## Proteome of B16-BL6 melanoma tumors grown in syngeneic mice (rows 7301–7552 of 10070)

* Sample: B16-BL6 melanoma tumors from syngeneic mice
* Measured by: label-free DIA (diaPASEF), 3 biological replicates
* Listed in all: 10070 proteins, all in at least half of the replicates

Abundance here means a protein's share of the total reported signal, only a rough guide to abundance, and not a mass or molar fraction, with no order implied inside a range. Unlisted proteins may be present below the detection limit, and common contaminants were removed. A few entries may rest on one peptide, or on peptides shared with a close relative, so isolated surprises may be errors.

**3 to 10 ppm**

| gene | accession | protein |
| --- | --- | --- |
| Abcc9 | P70170 | ATP-binding cassette sub-family C member 9 |
| Adam15 | O88839 | Disintegrin and metalloproteinase domain-containing protein 15 |
| Afap1l1 | Q8BZI0 | Actin filament-associated protein 1-like 1 |
| Aff4 | Q9ESC8 | AF4/FMR2 family member 4 |
| Afg2b | A0A7N9VSG0 | ATPase family gene 2 protein homolog B |
| Akap12 | Q9WTQ5 | A-kinase anchor protein 12 |
| Apbb1ip | Q8R5A3 | Amyloid beta A4 precursor protein-binding family B member 1-interacting protein |
| Apbb2 | Q9DBR4 | Amyloid beta precursor protein binding family B member 2 |
| Aptx | Q7TQC5 | Aprataxin |
| Arhgef18 | Q6P9R4 | Rho guanine nucleotide exchange factor 18 |
| Arid4b | A2CG63 | AT-rich interactive domain-containing protein 4B |
| Arl14ep | Q8BIX3 | ARL14 effector protein |
| Atad5 | Q4QY64 | ATPase family AAA domain-containing protein 5 |
| Bace1 | P56818 | Beta-secretase 1 |
| Bard1 | O70445 | BRCA1-associated RING domain protein 1 |
| Basp1 | Q91XV3 | Brain acid soluble protein 1 |
| Bbs9 | Q811G0 | Protein PTHB1 |
| Bclaf3 | A2AG58 | BCLAF1 and THRAP3 family member 3 |
| Bltp1 | A2AAE1 | Bridge-like lipid transfer protein family member 1 |
| C1ql2/C1ql3 | Q8CFR0 | Complement C1q-like protein 2 |
| Cblb | Q3TTA7 | E3 ubiquitin-protein ligase CBL-B |
| Ccbe1 | Q3MI99 | Collagen and calcium-binding EGF domain-containing protein 1 |
| Ccdc117 | Q6PB51 | Coiled-coil domain-containing protein 117 |
| Ccdc85c | E9Q6B2 | Coiled-coil domain-containing protein 85C |
| Ccnl2 | Q9JJA7 | Cyclin-L2 |
| Cd300ld3 | Q6SJQ5 | CMRF35-like molecule 3 |
| Cdkn2aipnl | Q9D211 | CDKN2AIP N-terminal-like protein |
| Cdyl | Q9WTK2 | Chromodomain Y-like protein |
| Cep43 | Q66JX5 | Centrosomal protein 43 |
| Cep44 | Q5HZK1 | Centrosomal protein of 44 kDa |
| Cep68 | Q8C0D9 | Centrosomal protein of 68 kDa |
| Cep85 | Q8BMK0 | Centrosomal protein of 85 kDa |
| Cgas | Q8C6L5 | Cyclic GMP-AMP synthase |
| Chchd7 | Q8K2Q5 | Coiled-coil-helix-coiled-coil-helix domain-containing protein 7 |
| Chka | O54804 | Choline kinase alpha |
| Chst12 | Q99LL3 | Carbohydrate sulfotransferase 12 |
| Cir1 | Q9DA19 | Corepressor interacting with RBPJ 1 |
| Clcn6 | O35454 | H(+)/Cl(-) exchange transporter 6 |
| Clec11a | O88200 | C-type lectin domain family 11 member A |
| Clk1 | P22518 | Dual specificity protein kinase CLK1 |
| Coa5 | Q99M07 | Cytochrome c oxidase assembly factor 5 |
| Cry1 | P97784 | Cryptochrome-1 |
| Cstf2t | Q8C7E9 | Cleavage stimulation factor subunit 2 tau variant |
| Ctso | Q8BM88 | Cathepsin O |
| Cygb | Q9CX80 | Cytoglobin |
| Dennd1b | Q3U1T9 | DENN domain-containing protein 1B |
| Dgcr2 | P98154 | Integral membrane protein DGCR2/IDD |
| Dhx58 | Q99J87 | ATP-dependent RNA helicase DHX58 |
| Dnajb9 | Q9QYI6 | DnaJ homolog subfamily B member 9 |
| Dnajc17 | Q91WT4 | DnaJ homolog subfamily C member 17 |
| Dpep1 | P31428 | Dipeptidase 1 |
| Dtna | Q9D2N4 | Dystrobrevin alpha |
| Dtx2 | Q8R3P2 | Probable E3 ubiquitin-protein ligase DTX2 |
| Dvl1 | P51141 | Segment polarity protein dishevelled homolog DVL-1 |
| E2f4 | Q8R0K9 | Transcription factor E2F4 |
| Eaf1 | Q9D4C5 | ELL-associated factor 1 |
| Efnb1 | P52795 | Ephrin-B1 |
| Efr3b | Q6ZQ18 | Protein EFR3 homolog B |
| Endov | Q8C9A2 | Endonuclease V |
| Ermap | Q9JLN5 | Erythroid membrane-associated protein |
| Espl1 | P60330 | Separin |
| Etfbkmt | Q80ZM3 | Electron transfer flavoprotein beta subunit lysine methyltransferase |
| Fabp9 | O08716 | Fatty acid-binding protein 9 |
| Fam168b | Q80XQ8 | Myelin-associated neurite-outgrowth inhibitor |
| Fanca | Q9JL70 | Fanconi anemia group A protein homolog |
| Fbxl17 | Q9QZN1 | F-box/LRR-repeat protein 17 |
| Fbxo11 | Q7TPD1 | F-box only protein 11 |
| Fdx2 | Q9CPW2 | Ferredoxin-2, mitochondrial |
| Fem1aa | Q9Z2G1 | Protein fem-1 homolog A-A |
| Ficd | Q8BIX9 | Protein adenylyltransferase FICD |
| Fkbpl | O35450 | FK506-binding protein-like |
| Fut11 | Q8BHC9 | GDP-fucose protein O-fucosyltransferase 4 |
| Gas2l3 | Q3UWW6 | GAS2-like protein 3 |
| Ggnbp2 | Q5SV77 | Gametogenetin-binding protein 2 |
| Gimap9 | G3X987 | GTPase IMAP family member 9 |
| Gjb2 | Q00977 | Gap junction beta-2 protein |
| Gjc1 | P28229 | Gap junction gamma-1 protein |
| Gjc3 | Q921C1 | Gap junction gamma-3 protein |
| Gng11 | P61953 | Guanine nucleotide-binding protein G(I)/G(S)/G(O) subunit gamma-11 |
| Gpat3 | Q8C0N2 | Glycerol-3-phosphate acyltransferase 3 |
| Gpatch4 | Q3TFK5 | G patch domain-containing protein 4 |
| Gpc4 | P51655 | Glypican-4 |
| Gps2 | Q921N8 | G protein pathway suppressor 2 |
| Gramd4 | Q8CB44 | GRAM domain-containing protein 4 |
| Gsdme | Q9Z2D3 | Gasdermin-E |
| Gtf2h5 | Q8K2X8 | General transcription factor IIH subunit 5 |
| H2-L | P01897 | H-2 class I histocompatibility antigen, L-D alpha chain |
| Hdac8 | Q8VH37 | Histone deacetylase 8 |
| Hdhd3 | Q9CYW4 | Haloacid dehalogenase-like hydrolase domain-containing protein 3 |
| Herpud1 | Q9JJK5 | Homocysteine-responsive endoplasmic reticulum-resident ubiquitin-like domain member 1 protein |
| Hnmt | Q91VF2 | Histamine N-methyltransferase |
| Hoga1 | Q9DCU9 | 4-hydroxy-2-oxoglutarate aldolase, mitochondrial |
| Homer2 | Q9QWW1 | Homer protein homolog 2 |
| Ifnar1 | P33896 | Interferon alpha/beta receptor 1 |
| Ifnar2 | O35664 | Interferon alpha/beta receptor 2 |
| Ift122 | Q6NWV3 | Intraflagellar transport protein 122 homolog |
| Igkv5-48 | P01642 | Immunoglobulin kappa variable 5-48 |
| Ing5 | Q9D8Y8 | Inhibitor of growth protein 5 |
| Inhbb | Q04999 | Inhibin beta B chain |
| Jun | P05627 | Transcription factor Jun |
| Junb | P09450 | Transcription factor JunB |
| Kansl2 | Q8BQR4 | KAT8 regulatory NSL complex subunit 2 |
| Kdm2b | Q6P1G2 | Lysine-specific demethylase 2B |
| Kdm4b | Q91VY5 | Lysine-specific demethylase 4B |
| Kif18a | Q91WD7 | Kinesin-like protein KIF18A |
| Klf13 | Q9JJZ6 | Krueppel-like factor 13 |
| Klhdc2 | Q4G5Y1 | Kelch domain-containing protein 2 |
| Knl1 | Q66JQ7 | Outer kinetochore KNL1 complex subunit KNL1 |
| L3mbtl3 | Q8BLB7 | Lethal(3)malignant brain tumor-like protein 3 |
| Lats1 | Q8BYR2 | Serine/threonine-protein kinase LATS1 |
| Lcn2 | P11672 | Neutrophil gelatinase-associated lipocalin |
| Lin54 | Q571G4 | Protein lin-54 homolog |
| Lin9 | Q8C735 | Protein lin-9 homolog |
| Lpgat1 | Q91YX5 | Acyl-CoA:lysophosphatidylglycerol acyltransferase 1 |
| Lrp5 | Q91VN0 | Low-density lipoprotein receptor-related protein 5 |
| Ly6c1 | P0CW02 | Lymphocyte antigen 6C1 |
| Map7 | O88735 | Ensconsin |
| Megf10 | Q6DIB5 | Multiple epidermal growth factor-like domains protein 10 |
| Megf6 | Q80V70 | Multiple epidermal growth factor-like domains protein 6 |
| Mettl2 | Q8BMK1 | tRNA N(3)-cytidine methyltransferase METTL2 |
| Mfap3 | Q922T2 | Microfibril-associated glycoprotein 3 |
| Mmadhc | Q99LS1 | Cobalamin trafficking protein CblD |
| Mnt | O08789 | Max-binding protein MNT |
| Mpeg1 | A1L314 | Macrophage-expressed gene 1 protein |
| Mtfr2 | Q8VED8 | Mitochondrial fission regulator 2 |
| Mtm1 | Q9Z2C5 | Myotubularin |
| Mup2 | P11589 | Major urinary protein 2 |
| Myl3 | P09542 | Myosin light chain 3 |
| Nab1 | Q61122 | NGFI-A-binding protein 1 |
| Nacc2 | Q9DCM7 | Nucleus accumbens-associated protein 2 |
| Ndel1 | Q9ERR1 | Nuclear distribution protein nudE-like 1 |
| Ndufaf8 | A2AMZ4 | NADH dehydrogenase [ubiquinone] 1 alpha subcomplex assembly factor 8 |
| Nmnat3 | Q99JR6 | Nicotinamide/nicotinic acid mononucleotide adenylyltransferase 3 |
| Nnmt | O55239 | Nicotinamide N-methyltransferase |
| Nsmaf | O35242 | Protein FAN |
| Oasl2 | Q9Z2F2 | 2'-5'-oligoadenylate synthase-like protein 2 |
| Ogfod1 | Q3U0K8 | Prolyl 3-hydroxylase OGFOD1 |
| Olr1 | Q9EQ09 | Oxidized low-density lipoprotein receptor 1 |
| Orc6 | Q9WUJ8 | Origin recognition complex subunit 6 |
| P01786 | P01786 | Ig heavy chain V region MOPC 47A |
| P18524 | P18524 | Ig heavy chain V region RF |
| Pear1 | Q8VIK5 | Platelet endothelial aggregation receptor 1 |
| Phactr1 | Q2M3X8 | Phosphatase and actin regulator 1 |
| Phc1 | Q64028 | Polyhomeotic-like protein 1 |
| Phka2 | Q8BWJ3 | Phosphorylase b kinase regulatory subunit alpha, liver isoform |
| Pithd1 | Q8BWR2 | PITH domain-containing protein 1 |
| Pla2g7 | Q60963 | Platelet-activating factor acetylhydrolase |
| Plpp5 | Q3UMZ3 | Phospholipid phosphatase 5 |
| Pnpla2 | Q8BJ56 | Patatin-like phospholipase domain-containing protein 2 |
| Poc1a | Q8JZX3 | POC1 centriolar protein homolog A |
| Pou2f1 | P25425 | POU domain, class 2, transcription factor 1 |
| Ppp1r13b | Q62415 | Apoptosis-stimulating of p53 protein 1 |
| Prmt9 | Q3U3W5 | Protein arginine N-methyltransferase 9 |
| Procr | Q64695 | Endothelial protein C receptor |
| Prokr1 | Q9JKL1 | Prokineticin receptor 1 |
| Ptpn13 | Q64512 | Tyrosine-protein phosphatase non-receptor type 13 |
| Ptprk | P35822 | Receptor-type tyrosine-protein phosphatase kappa |
| Pwwp3a | Q6DID5 | PWWP domain-containing DNA repair factor 3A |
| Pxk | Q8BX57 | PX domain-containing protein kinase-like protein |
| Q8R3Y5 | Q8R3Y5 | Uncharacterized protein C19orf47 homolog |
| Q99KU6 | Q99KU6 | Bombesin receptor-activated protein C6orf89 homolog |
| Rab11a | P62492 | Ras-related protein Rab-11A |
| Ralgapa2 | A3KGS3 | Ral GTPase-activating protein subunit alpha-2 |
| Ranbp6 | Q8BIV3 | Ran-binding protein 6 |
| Rarres2 | Q9DD06 | Retinoic acid receptor responder protein 2 |
| Rassf1 | Q99MK9 | Ras association domain-containing protein 1 |
| Rc3h1 | Q4VGL6 | Roquin-1 |
| Rcbtb1 | Q6NXM2 | RCC1 and BTB domain-containing protein 1 |
| Retnla | Q9EP95 | Resistin-like alpha |
| Rex1bd | Q9CYZ6 | Required for excision 1-B domain-containing protein |
| Rgl1 | Q60695 | Ral guanine nucleotide dissociation stimulator-like 1 |
| Rhbdd3 | Q8BP97 | Rhomboid domain-containing protein 3 |
| Rhbdf1 | Q6PIX5 | Inactive rhomboid protein 1 |
| Rhox5 | P52651 | Homeobox protein Rhox5 |
| Rnf141 | Q99MB7 | RING finger protein 141 |
| S100a8 | P27005 | Protein S100-A8 |
| S1pr1 | O08530 | Sphingosine 1-phosphate receptor 1 |
| Samd4a | Q8CBY1 | Protein Smaug homolog 1 |
| Scnm1 | Q8K136 | Sodium channel modifier 1 |
| Sema4g | Q9WUH7 | Semaphorin-4G |
| Serac1 | Q3U213 | Protein SERAC1 |
| Sgms1 | Q8VCQ6 | Phosphatidylcholine:ceramide cholinephosphotransferase 1 |
| Sh3pxd2a | O89032 | SH3 and PX domain-containing protein 2A |
| Sharpin | Q91WA6 | Sharpin |
| Shprh | Q7TPQ3 | E3 ubiquitin-protein ligase SHPRH |
| Shtn1 | Q8K2Q9 | Shootin-1 |
| Sipa1l3 | G3X9J0 | Signal-induced proliferation-associated 1-like protein 3 |
| Slc25a25 | A2ASZ8 | Mitochondrial adenyl nucleotide antiporter SLC25A25 |
| Slc25a44 | Q8BGF9 | Solute carrier family 25 member 44 |
| Slc25a45 | Q8CFJ7 | Solute carrier family 25 member 45 |
| Slc38a3 | Q9DCP2 | Sodium-coupled neutral amino acid transporter 3 |
| Slc43a3 | A2AVZ9 | Equilibrative nucleobase transporter 1 |
| Slc4a4 | O88343 | Electrogenic sodium bicarbonate cotransporter 1 |
| Smtn | Q921U8 | Smoothelin |
| Smyd4 | Q8BTK5 | Protein-lysine N-methyltransferase SMYD4 |
| Sorbs2 | Q3UTJ2 | Sorbin and SH3 domain-containing protein 2 |
| Sos2 | Q02384 | Son of sevenless homolog 2 |
| Sowahc | Q8C0J6 | Ankyrin repeat domain-containing protein SOWAHC |
| Sox6 | P40645 | Transcription factor SOX-6 |
| Sp110 | Q8BVK9 | Sp110 nuclear body protein |
| Sp4 | Q62445 | Transcription factor Sp4 |
| Spred2 | Q924S7 | Sprouty-related, EVH1 domain-containing protein 2 |
| Spty2d1 | Q68FG3 | Protein SPT2 homolog |
| Srfbp1 | Q9CZ91 | Serum response factor-binding protein 1 |
| Ssh1 | Q76I79 | Protein phosphatase Slingshot homolog 1 |
| St6galnac4 | Q9R2B6 | Alpha-N-acetyl-neuraminyl-2,3-beta-galactosyl-1,3-N-acetyl-galactosaminide alpha-2,6-sialyltransferase |
| Sufu | Q9Z0P7 | Suppressor of fused homolog |
| Syde1 | Q9DBZ9 | Rho GTPase-activating protein SYDE1 |
| Szt2 | A2A9C3 | KICSTOR complex protein SZT2 |
| Tab2 | Q99K90 | TGF-beta-activated kinase 1 and MAP3K7-binding protein 2 |
| Tacc2 | Q9JJG0 | Transforming acidic coiled-coil-containing protein 2 |
| Taf3 | Q5HZG4 | Transcription initiation factor TFIID subunit 3 |
| Tank | P70347 | TRAF family member-associated NF-kappa-B activator |
| Tdp2 | Q9JJX7 | Tyrosyl-DNA phosphodiesterase 2 |
| Tep1 | P97499 | Telomerase protein component 1 |
| Tfpt | Q3U1J1 | TCF3 fusion partner homolog |
| Tgfbrap1 | Q3UR70 | Transforming growth factor-beta receptor-associated protein 1 |
| Tgif2 | Q8C0Y1 | Homeobox protein TGIF2 |
| Tlr7 | P58681 | Toll-like receptor 7 |
| Tma7 | Q8K003 | Translation machinery-associated protein 7 |
| Tmco3 | Q8BH01 | Transmembrane and coiled-coil domain-containing protein 3 |
| Tmem184c | Q3TPR7 | Transmembrane protein 184C |
| Tmem223 | Q9CQE2 | Transmembrane protein 223 |
| Tmem86a | Q9D8N3 | Lysoplasmalogenase TMEM86A |
| Tnfrsf22 | Q9ER62 | Tumor necrosis factor receptor superfamily member 22 |
| Tnik | P83510 | Traf2 and NCK-interacting protein kinase |
| Tnk2 | O54967 | Activated CDC42 kinase 1 |
| Tnks | Q6PFX9 | Poly [ADP-ribose] polymerase tankyrase-1 |
| Tor4a | Q8BH02 | Torsin-4A |
| Tp53 | P02340 | Cellular tumor antigen p53 |
| Tppp3 | Q9CRB6 | Tubulin polymerization-promoting protein family member 3 |
| Trim27 | Q62158 | Zinc finger protein RFP |
| Trnau1ap | Q80VC6 | tRNA selenocysteine 1-associated protein 1 |
| Tspan33 | Q8R3S2 | Tetraspanin-33 |
| Ttl | P38585 | Tubulin--tyrosine ligase |
| Ubxn2b | Q0KL01 | UBX domain-containing protein 2B |
| Ulk3 | Q3U3Q1 | Serine/threonine-protein kinase ULK3 |
| Uqcc6 | Q8BTC1 | Ubiquinol-cytochrome c reductase complex assembly factor 6 |
| Urm1 | Q9D2P4 | Ubiquitin-related modifier 1 |
| Vangl2 | Q91ZD4 | Vang-like protein 2 |
| Wdr37 | Q8CBE3 | WD repeat-containing protein 37 |
| Wdr62 | Q3U3T8 | WD repeat-containing protein 62 |
| Xiap | Q60989 | E3 ubiquitin-protein ligase XIAP |
| Xpr1 | Q9Z0U0 | Solute carrier family 53 member 1 |
| Zbtb45 | Q52KG4 | Zinc finger and BTB domain-containing protein 45 |
| Zcchc7 | B1AX39 | Zinc finger CCHC domain-containing protein 7 |
| Zgpat | Q8VDM1 | Zinc finger CCCH-type with G patch domain-containing protein |
| Znf281 | Q99LI5 | Zinc finger protein 281 |
| Znf428 | Q8C1M2 | Zinc finger protein 428 |
| Znf431 | E9QAG8 | Zinc finger protein 431 |
| Znf639 | Q99KZ6 | Zinc finger protein 639 |
| Zrsr2 | Q62377 | U2 small nuclear ribonucleoprotein auxiliary factor 35 kDa subunit-related protein 2 |